Title: Homo sapiens CIC, Protein capicua homolog [Q96RK0] (entries 1 to 236 of 472)

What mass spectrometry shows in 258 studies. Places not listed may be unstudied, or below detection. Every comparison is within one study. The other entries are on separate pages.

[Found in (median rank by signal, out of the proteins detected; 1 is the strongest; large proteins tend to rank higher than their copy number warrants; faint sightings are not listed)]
  NCI-H929 cells: #1100 of 8500 (1 study)
  JJN-3 cells: #1500 of 8400 (1 study)
  skin tumor: #1400 of 6500 (1 study)
  monocyte-derived macrophages: #1900 of 6200 (2 studies, 1900 to 2000)
  iPSC-derived retinal pigment epithelium: #2200 of 7600 (1 study)
  colorectal tumor: #2600 of 10000 (1 study)
  LM2 cells: #2300 of 7400 (1 study)
  ARPE-19 cells: #2600 of 8300 (1 study)
  skeletal muscle fibers: #1700 of 3200 (1 study)
  monocyte-derived mature dendritic cells (Homo sapiens with Human alphaherpesvirus 2): #1900 of 3800 (1 study)
  BT-20 cells: #2900 of 8100 (1 study)
  head and neck squamous cell carcinoma tumor: #3100 of 9200 (1 study)
  blastocyst: #2500 of 5800 (1 study)
  DAOY cells: #2900 of 7000 (1 study)
  fibroblasts (Homo sapiens with Murine respirovirus): #3000 of 7300 (1 study)
  LP-1 cells: #3200 of 8100 (1 study)
  fibroblasts: #3100 of 7300 (3 studies, 2600 to 3100)
  THP-1 cells: #2800 of 6000 (3 studies, 1400 to 4200)
  OPM-2 cells: #3300 of 8100 (1 study)
  VL-17A cells: #2900 of 6100 (1 study)
  MM.1S cells: #3100 of 6800 (3 studies, 3100 to 4600)
  Hs 578T cells: #2800 of 5600 (2 studies, 1800 to 3900)
  monocyte-derived mature dendritic cells (Homo sapiens with Human alphaherpesvirus 1): #2400 of 3900 (1 study)
  1BR3-hTERT cells: #3300 of 7400 (1 study)
  skin fibroblasts: #3200 of 6500 (2 studies, 2400 to 4000)
  soleus muscle: #3000 of 5800 (1 study)
  BT-549 cells: #3400 of 7000 (3 studies, 2500 to 4200)
  kidney tubular epithelial cells: #3900 of 9200 (1 study)
  urothelial cells: #3500 of 7500 (1 study)
  DKFZ-BT40 cells: #3100 of 5600 (1 study)
  MEL202 R625G-DEG cells: #3600 of 7900 (1 study)
  germinal vesicle oocytes: #3200 of 6000 (1 study)
  urothelial cells (Homo sapiens with BK polyomavirus): #3600 of 7500 (1 study)
  melanoma cells: #3600 of 7400 (1 study)
  iPSC-derived microglia: #3400 of 6700 (2 studies)
  cultured breast cell line: #3500 of 6900 (1 study)
  2-cell embryo: #3300 of 6100 (1 study)
  induced neurons: #3500 of 6900 (2 studies, 2800 to 4200)
  T47D cells: #3200 of 5800 (2 studies, 2600 to 3900)
  PC-3 cells: #3800 of 7600 (3 studies, 3500 to 6000)
  SK-N-BE(2) cells: #3300 of 6000 (1 study)
  iPSC-derived astrocytes (Homo sapiens with JC polyomavirus): #3800 of 7600 (1 study)
  HFFF-TERT fibroblasts (Homo sapiens with Human betaherpesvirus 5): #3800 of 7800 (1 study)
  Merkel cell carcinoma xenograft tumor (Homo sapiens with Mus musculus): #4500 of 11000 (1 study)
  Huh7 cells: #4300 of 9800 (3 studies, 4100 to 4500)
  SK-MEL-147 cells: #3900 of 8000 (1 study)
  MCF10A cells: #4000 of 8400 (2 studies, 2200 to 5800)
  renal proximal tubular epithelial cells: #3800 of 7500 (1 study)
  Mast97 cells: #4100 of 8700 (1 study)
  SCC13 cells: #2900 of 4400 (1 study)
  BLM cells: #3900 of 7700 (1 study)
  breast tumor: #3100 of 4900 (1 study)
  DKFZ-BT66 cells: #3400 of 5700 (1 study)
  renal proximal tubular epithelial cells (Homo sapiens with BK polyomavirus): #3900 of 7500 (1 study)
  SUM159PT cells: #3400 of 5600 (1 study)
  MCF7 cells: #3800 of 7000 (12 studies, middle half 3300 to 4200)
  HT-29 cells: #4300 of 9100 (3 studies, 2500 to 4800)
  A549 cells (Homo sapiens with Influenza A virus): #4200 of 8600 (3 studies, 3100 to 5400)
  MDA-MB-231 cells: #3800 of 7000 (9 studies, middle half 3200 to 4700)
  Panc 10.05 cells: #3400 of 5500 (1 study)
  A549 cells: #4100 of 8000 (10 studies, middle half 3700 to 4800)
  low-grade serous ovarian carcinoma cell lines: #3400 of 5500 (1 study)
  SK-MEL-28 cells: #4800 of 11000 (1 study)
  bone marrow mesenchymal stem cells: #3900 of 7100 (1 study)
  exocrine pancreas: #3800 of 6700 (1 study)
  OCI-Ly1 cells: #4100 of 7900 (1 study)
  NB1 cells: #4300 of 8300 (2 studies, 4100 to 4400)
  TIG-3 cells: #3800 of 6700 (1 study)
  MDA-MB-468 cells: #3800 of 6700 (3 studies, 3700 to 4400)
  MEG-01 cells: #4000 of 7400 (1 study)
  Jurkat cells: #4100 of 7700 (3 studies, 3000 to 5900)
  EA.hy926 cells: #4200 of 7900 (2 studies, 4000 to 4300)
  SK-MEL-2 cells: #4200 of 8000 (1 study)
  MAST109 cells: #4400 of 8700 (1 study)
  umbilical vein endothelial cells: #3800 of 6500 (1 study)
  22Rv1 cells: #4100 of 7300 (1 study)
  U2OS cells: #4100 of 7600 (7 studies, 3600 to 4600)
  lentoid bodies: #4400 of 8700 (1 study)
  patient-derived tumoroids: #3900 of 6600 (1 study)
  articular chondrocytes: #4100 of 7200 (1 study)
  osteoblasts: #4000 of 7100 (1 study)
  bone marrow plasma cells: #3700 of 5900 (1 study)
  giant cell tumor of bone cells: #4000 of 7000 (1 study)
  LGG275 astrocytoma cells: #3500 of 5300 (1 study)
  Huh7 cells (Homo sapiens with Severe acute respiratory syndrome coronavirus 2): #4200 of 7600 (1 study)
  osteosarcoma cells: #4100 of 7100 (1 study)
  KCNR cells: #4500 of 8700 (1 study)
  fibroblasts (Homo sapiens with Human betaherpesvirus 5): #4000 of 6900 (1 study)
  K029A cells: #3900 of 6300 (1 study)
  RCC4 cells: #3900 of 6300 (1 study)
  U-87 MG cells: #4400 of 7900 (2 studies, 3900 to 4900)
  colorectal cancer organoids: #4000 of 6400 (1 study)
  T-ALL cells: #4300 of 7500 (1 study)
  MFM223 and MDA-MB-231 cells: #4100 of 6900 (1 study)
  Ewing sarcoma cells: #4300 of 7300 (1 study)
  pancreas: #4000 of 6200 (1 study)
  EBC-1 cells: #4200 of 7100 (1 study)
  NCI-H2030 cells: #4500 of 7900 (1 study)
  cancer cell lines: #4300 of 7300 (1 study)
  THP-1 macrophages: #4100 of 6300 (2 studies, 3600 to 4500)
  A2780 cells: #4400 of 7300 (1 study)
  LS180 cells: #5300 of 11000 (1 study)
  HEK293T cells: #4300 of 7200 (8 studies, middle half 3500 to 5200)
  MDA-MB-231-LM2 cells: #3900 of 5600 (1 study)
  MV4-11 cells: #4600 of 8100 (2 studies, 4300 to 5000)
  pleura: #3900 of 5500 (1 study)
  1321N1 cells: #5400 of 11000 (1 study)
  BT-474 cells: #4100 of 6100 (3 studies, 3000 to 4300)
  DLD-1 cells: #5000 of 9300 (2 studies, 4600 to 5500)
  proximal tubular epithelial cells: #4200 of 6400 (1 study)
  iPSC-derived endothelial cells: #4300 of 6700 (1 study)
  MelJuSo cells: #4300 of 6700 (1 study)
  metastatic pancreatic ductal adenocarcinoma tumor: #4400 of 7000 (1 study)
  A-498 cells: #4600 of 7400 (1 study)
  HepG2 cells: #4800 of 8200 (5 studies, 2600 to 5300)
  D283 Med cells: #5200 of 9600 (1 study)
  Flp-In T-REx 293 cells: #4900 of 8300 (1 study)
  A431 cells: #4800 of 8000 (2 studies, 4500 to 5100)
  LPS141 cells: #4400 of 6600 (1 study)
  choroid plexus organoids: #4300 of 6300 (1 study)
  A375 cells: #4800 of 8000 (5 studies, 3100 to 6200)
  SKOV3-IP1 cells: #4300 of 6300 (1 study)
  HEK293 cells: #4700 of 7500 (13 studies, middle half 4300 to 5000)
  iPSC-derived macrophages: #4600 of 7200 (2 studies, 3700 to 5600)
  fibroblasts (Homo sapiens with human cytomegalovirus): #4400 of 6600 (1 study)
  endothelial colony forming cells: #5000 of 8300 (1 study)
  tumor: #4300 of 6200 (1 study)
  lung tumor: #4500 of 6600 (2 studies, 4400 to 4600)
  lung: #5500 of 9800 (2 studies, 5400 to 5600)
  A549-ACE2 cells (Homo sapiens with Severe acute respiratory syndrome coronavirus 2): #4400 of 6300 (1 study)
  intestinal organoid monolayers (Homo sapiens with microbial community): #4400 of 6300 (1 study)
  prostate cancer cells: #5500 of 9600 (1 study)
  SH-SY5Y cells: #5200 of 8700 (7 studies, 1400 to 6300)
  293T cells: #4900 of 7600 (1 study)
  foreskin fibroblasts: #5300 of 8800 (1 study)
  HCT116 cells: #5200 of 8700 (4 studies, 4000 to 6200)
  293T cells (Homo sapiens with Severe acute respiratory syndrome coronavirus 2): #4900 of 7600 (1 study)
  THP-1 macrophages (Homo sapiens with Vaccinia virus): #4800 of 7200 (1 study)
  N/TERT-1 keratinocytes: #4700 of 6900 (1 study)
  Calu-3 cells (Homo sapiens with Severe acute respiratory syndrome coronavirus 2): #4900 of 7500 (2 studies, 4500 to 5300)
  organotypic epidermis: #4700 of 6700 (1 study)
  HUVEC: #5300 of 8500 (3 studies, 3800 to 5700)
  iPSC-derived cardiomyocytes: #6000 of 11000 (1 study)
  Flp-In 293 cells: #5000 of 7700 (1 study)
  K562 cells: #4900 of 7300 (2 studies, 4700 to 5100)
  Calu-3 cells: #5000 of 7400 (1 study)
  pancreatic islets: #4800 of 6900 (1 study)
  NCI-H1975 cells: #5200 of 7900 (1 study)
  induced pluripotent stem cells: #5200 of 7900 (4 studies, 4600 to 6000)
  lung endothelial cells: #5400 of 8500 (1 study)
  trophectoderm-like cells: #5400 of 8600 (1 study)
  MD55A3 cells: #5100 of 7700 (1 study)
  HAP1 cells: #5400 of 8300 (2 studies, 4700 to 6000)
  medulloblastoma: #5300 of 8200 (1 study)
  aortic endothelial cells: #5500 of 8600 (1 study)
  medulloblastoma tumor: #5400 of 8300 (1 study)
  kidney endothelial cells: #5500 of 8500 (1 study)
  colon organoids: #5200 of 7400 (1 study)
  HEK293 Flp-In cells: #5500 of 8400 (1 study)
  PANC-1 cells: #5500 of 8200 (2 studies, 5200 to 5800)
  ovarian tumor: #5500 of 8100 (2 studies, 4800 to 6100)
  mammary xenograft tumor (Homo sapiens with Mus musculus): #5500 of 8100 (1 study)
  RC-K8 cells: #5400 of 7800 (1 study)
  cardiac endothelial cells: #5700 of 8400 (1 study)
  liver endothelial cells: #5700 of 8400 (1 study)
  brain endothelial cells: #5700 of 8500 (1 study)
  prefrontal cortex: #5800 of 8500 (1 study)
  embryoid bodies: #6100 of 9500 (1 study)
  lymphoma cell lines: #6200 of 9100 (1 study)
  embryonic stem cells: #6300 of 9200 (2 studies, 6100 to 6500)

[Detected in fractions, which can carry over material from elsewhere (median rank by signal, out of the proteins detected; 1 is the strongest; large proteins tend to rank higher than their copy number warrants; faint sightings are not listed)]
  Huh7 cells, nucleus: #1000 of 4200 (1 study)
  fibroblasts, nucleus: #1700 of 6600 (1 study)
  fibroblasts, nucleus (Homo sapiens with Murine respirovirus): #1800 of 6600 (1 study)

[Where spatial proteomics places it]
  nucleus: U2OS cells, NCI-H1568 cells, NCI-H1975 cells, NCI-H2009 cells, NCI-H727 cells, HEK293 cells, iNeurons
  nucleosol: HCC827 cells, MCF7 cells, NCI-H322 cells

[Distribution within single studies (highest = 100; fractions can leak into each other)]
  MDA-MB-453 cells 100, SUM185PE cells 85, HCC1937 cells 78, MDA-MB-468 cells 64, down to HCC2157 cells 46
  RPMI-7951 cells 100, G-361 cells 58, A375 cells 50, SK-MEL-1 cells 43, down to SH-4 cells 35
  TALL-104 cells 100, P12-ICHIKAWA cells 79, CCRF-SB cells 73, COG-LL-402h cells 70, down to A3 cells 34
  SK-MEL-147 cells 100, MCF7 cells 99, BLM cells 98, SK-MEL-2 cells 87, down to K562 cells 41

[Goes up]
  human HEK293T cells | chronic heat stress 39 °C for 1 day vs 37 °C, wild type | 1.7x (n=3)
  H9 human embryonic stem cells differentiating into induced neurons by NGN2 induction | day 6 vs day 0 of neuronal differentiation | 1.4x (n=2)
  H9 human embryonic stem cells differentiating into induced neurons by NGN2 induction | day 8 vs day 0 of neuronal differentiation | 1.4x (n=2)
  H9 human embryonic stem cells differentiating into induced neurons by NGN2 induction | day 10 vs day 0 of neuronal differentiation | 1.4x (n=2)
  H9 human embryonic stem cells differentiating into induced neurons by NGN2 induction | day 12 vs day 0 of neuronal differentiation | 1.5x (n=2)
  human iPSC-derived cells carrying doxycycline-inducible NGN2, cultured feeder-free | day 7 of neuronal induction vs undifferentiated iPSCs | 1.5x (n=3)
  human iPSC-derived endothelial cells vs human induced pluripotent stem cells | iPSC-derived endothelial cells (day 21) vs undifferentiated iPSCs | 2.6x (n=3)
  human Ff-I01 iPSCs differentiated into hepatocyte-like cells in 2D culture | day 9 of differentiation vs day 0 iPSCs | 1.6x (n=3)
  human Ff-I01 iPSCs differentiated into hepatocyte-like cells in 2D culture | day 11 of differentiation vs day 0 iPSCs | 1.6x (n=3)
  human Ff-I01 iPSCs differentiated into hepatocyte-like cells in 2D culture | day 13 of differentiation vs day 0 iPSCs | 1.7x (n=3)
  human K029A melanoma cells | chronic BRAF-inhibitor resistant vs parental, both DMSO-treated | 1.5x (n=3)
  immortalized human KM155C25 skeletal muscle satellite cells | differentiation day 3 (72 h) vs proliferating myoblasts (day -1) | 1.4x (n=3)
  immortalized human KM155C25 skeletal muscle satellite cells | differentiation day 4 (96 h) vs proliferating myoblasts (day -1) | 1.5x (n=3)
  liver tissue from patients with hepatocellular carcinoma | hepatocellular carcinoma tumor vs adjacent non-tumor tissue | 1.7x (n=124)
  human PaTu-8902 pancreatic cancer cells | 500 nM brequinar (7 days) vs DMSO | 1.4x (n=3)
  human PaTu-8902 pancreatic cancer cells | 5 uM brequinar (7 days) vs DMSO | 1.4x (n=3)
  human PaTu-8988T pancreatic cancer cells | 5 uM brequinar (24 h) vs DMSO | 1.6x (n=3)
  human SH-SY5Y neuroblastoma cells | differentiated vs undifferentiated, wild type | 1.7x (n=3)
  human U251 glioblastoma cells | 10 µM L41 (72 h) vs untreated | 1.8x (n=3)

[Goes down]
  human 22Rv1 prostate cancer cells vs human RWPE-1 benign prostate epithelial cells | 22Rv1 prostate cancer cells vs benign RWPE-1 cells, both in MEM | 1.6x (n=3)
  primary B cells isolated from human peripheral blood and cultured | EBV infection (4 days) vs uninfected | 1.5x (n=3)
  primary B cells isolated from human peripheral blood and cultured | EBV infection (7 days) vs uninfected | 1.5x (n=3)
  patient-derived GNS166 glioma stem cells cultured as adherent neural stem cell cultures | 5 µM FRB44 vs untreated | 2.1x (n=4)
  human HMC3 microglial cells | Torin2 (24 h) vs DMSO | 1.8x (n=3)
  human Huh7 hepatoma cells | MERS-CoV infection (24 h) vs mock | 1.3x (n=3)
  human induced pluripotent stem cells 201B7 vs human dermal fibroblasts HDF1388 in culture | iPSC 201B7 vs parental dermal fibroblasts | 1.8x (n=3)
  human KOLF2.1J iPSCs differentiated into neurons in culture | day 14 of neuronal differentiation vs undifferentiated iPSCs | 1.8x (n=5)
  human KOLF2.1J iPSCs differentiated into neurons in culture | day 21 of neuronal differentiation vs undifferentiated iPSCs | 1.8x (n=5)
  human K029A melanoma cells | pitavastatin plus GGPP vs pitavastatin alone, in BRAF-inhibitor resistant cells | 1.3x (n=3)
  IL-2 expanded human MAIT cells isolated from blood and cultured | stimulation (anti-CD3/CD28, IL-12, IL-18, 18 h) vs IL-2 only | 2.1x (n=4)
  human MCF7 breast cancer cells | STARD7 shRNA knockdown vs control shRNA | 1.9x (n=3)
  human PC3 prostate cancer cells vs human RWPE-1 benign prostate epithelial cells | PC3 prostate cancer cells vs benign RWPE-1 cells, both in MEM | quantified only in RWPE-1 MEM (n=3)
  human ReNcell neural stem cells differentiated into neurons | day 3 vs day 0 of neuronal induction, 3D culture | 1.4x (n=2)
  human ReNcell neural stem cells differentiated into neurons | day 8 vs day 0 of neuronal induction, 3D culture | 1.8x (n=2)
  human ReNcell neural stem cells differentiated into neurons | day 18 vs day 0 of neuronal induction, 3D culture | 2.2x (n=2)
  human induced pluripotent stem cell-derived retinal pigment epithelium monolayers | 12 h after enzymatic dissociation vs undissociated monolayer | 1.3x (n=3)
  human induced pluripotent stem cell-derived retinal pigment epithelium monolayers | 48 h after enzymatic dissociation vs undissociated monolayer | 1.4x (n=3)
  PMA-differentiated human THP-1 macrophages | MVA infection (12 h) vs mock-infected (12 h) | 1.4x (n=2)
  PMA-differentiated human THP-1 macrophages | MVA infection with cytosine arabinoside (12 h) vs mock-infected (12 h) | 1.4x (n=2)

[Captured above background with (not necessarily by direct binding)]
  streptavidin pull-downs of biotinylated proteins from human A549 cells expressing BRD9-TurboID vs streptavidin pull-downs of biotinylated proteins from human A549 cells expressing mCherry-TurboID | BRD9-TurboID vs mCherry-TurboID control | 6.9x (n=3)
  anti-V5 pull-downs from human A549 cells expressing doxycycline-induced V5-tagged proteins | V5-ATXN1 pull-down vs V5-EGFP pull-down, both after IFNα | quantified only in ATXN1 IFN (n=2)
  anti-HA pull-downs from human cultured cells arrested in mitosis with nocodazole and treated with BI-2536 | PLK1-3HA pull-down vs control pull-down | quantified only in PLK1-3HA (n=6)
  BioID streptavidin pull-downs of BirA*-GR from human Flp-In T-REx 293 cells vs streptavidin pull-downs of BirA* control from human Flp-In T-REx 293 cells | BirA*-GR pull-down vs BirA* alone, both with dexamethasone | 12x (n=2)
  streptavidin BioID pull-downs from human HEK293 T-REx Flp-In cells | BirA*-CAPAM pull-down vs BirA* alone | 2.3x (n=3)
  BioID proximity-labeling pull-downs from human Flp-In T-REx 293 cells | BirA-ADAR1 p110 EAA mutant vs BirA-GFP, untreated | quantified only in p110 EAA untreated (n=3)
  BioID proximity-labeling pull-downs from human Flp-In T-REx 293 cells | BirA-ADAR1 p110 EAA mutant vs BirA-GFP, both interferon alpha 2a treated | quantified only in p110 EAA IFN (n=3)
  BioID proximity-labeling pull-downs from human Flp-In T-REx 293 cells | BirA-ADAR1 p110 EAA mutant vs BirA-GFP, both poly(I:C) treated | 2.3x (n=3)
  streptavidin pull-downs from human HEK293 cells | BirA*Flag-tLT330 pull-down vs BirA*Flag alone | 8.4x (n=3)
  streptavidin pull-downs from human HEK293 cells | tLT330-BirA*Flag pull-down vs BirA*Flag alone | 12x (n=3)
  streptavidin pull-downs from human HEK293T cells transiently expressing BirA* fusion proteins | HDAC1-BirA* pull-down vs BirA*-NLS | 2.4x (n=3)
  streptavidin pull-downs from human HEK293T cells transiently expressing BirA* fusion proteins | BirA*-CoREST1 pull-down vs BirA*-NLS | 2.4x (n=3)
  streptavidin pull-downs of biotinylated proteins from human HEK293T cells | N-terminal BirA-PAX3-FOXO1 proximity labelling vs BirA alone | quantified only in N-BirA PAX3-FOXO1 (n=4)
  streptavidin pull-downs of biotinylated proteins from human HEK293T cells | C-terminal BirA-PAX3-FOXO1 proximity labelling vs BirA alone | quantified only in C-BirA PAX3-FOXO1 (n=4)
  streptavidin pull-downs of biotinylated proteins from human HEK293T cells expressing BioID-Myc constructs | BioID-Myc-EYA4 pull-down vs BioID-Myc alone | 6.1x (n=4)
  BioID streptavidin pull-downs from human HEK293T cells | TRMT112-BirA* pull-down vs BirA* alone | 6.3x (n=5)
  BioID streptavidin pull-downs from human HEK293T cells | TRMT112-BirA* pull-down vs eGFP-BirA* | 5.2x (n=5)
  streptavidin pull-downs of biotinylated proteins from human HEK293T cells expressing miniTurbo fusions | ZNF746 miniTurbo pull-down (DMSO) vs NLS-miniTurbo control | quantified only in ZNF746 DMSO (n=3)